== Proteins captured by full-length versus exon 7-deleted PLUM lncRNA from human KMS11 myeloma nuclear extract ==

PLUM is a long non-coding RNA that is overexpressed in multiple myeloma with activated non-canonical NF-κB signalling and is linked to resistance to drugs such as bortezomib. Biotinylated PLUM RNA, either full length or lacking exon 7, was used as bait to capture proteins from nuclear extracts of the KMS11 myeloma cell line. Proteins bound by both baits cancel out, so this comparison picks out binders that depend on exon 7. EZH2 is the catalytic subunit of Polycomb Repressive Complex 2 (PRC2), which silences genes by trimethylating histone H3 at lysine 27.

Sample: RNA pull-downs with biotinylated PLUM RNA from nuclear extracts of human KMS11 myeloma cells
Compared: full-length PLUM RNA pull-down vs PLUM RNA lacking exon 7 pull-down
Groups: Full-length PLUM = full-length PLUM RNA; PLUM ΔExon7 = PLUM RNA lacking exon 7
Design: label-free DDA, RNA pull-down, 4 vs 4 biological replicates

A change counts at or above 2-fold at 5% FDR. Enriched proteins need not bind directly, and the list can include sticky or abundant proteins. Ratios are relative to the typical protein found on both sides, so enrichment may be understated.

Of 1420 proteins tested, 2 were enriched.

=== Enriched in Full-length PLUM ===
gene	fold	consistent_replicates
EZH2	25-fold	4/4

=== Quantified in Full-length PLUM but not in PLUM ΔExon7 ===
gene	replicates_detected
TPI1	4/4

EZH2, the histone methyltransferase of PRC2, is strongly enriched on full-length PLUM and barely recovered without exon 7, placing its binding site in that exon. It is recovered at full-length levels on RNA lacking exon 1, so exon 1 is not required for this binding. Triosephosphate isomerase, a glycolytic enzyme, was detected only with the full-length bait and is not a known RNA-binding partner, so it is best treated with caution.